**fadB2 – 3-hydroxybutyryl-CoA dehydrogenase, Mycobacterium tuberculosis [P9WNP7]**

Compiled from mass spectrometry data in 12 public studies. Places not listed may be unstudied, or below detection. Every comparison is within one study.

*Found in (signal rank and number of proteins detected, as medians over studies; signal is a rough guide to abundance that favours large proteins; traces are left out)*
• cultured cells; rank 220 of 2000 (11 studies, middle half 170 to 260)

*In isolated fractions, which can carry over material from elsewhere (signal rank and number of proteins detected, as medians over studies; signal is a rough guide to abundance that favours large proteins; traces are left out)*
• cultured cells, culture medium; rank 210 of 780 (1 study)

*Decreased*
• culture filtrate of Mycobacterium tuberculosis clinical isolate S169 cultures | acid stress pH 4.5 vs pH 6.5 | 2.3x (n=3)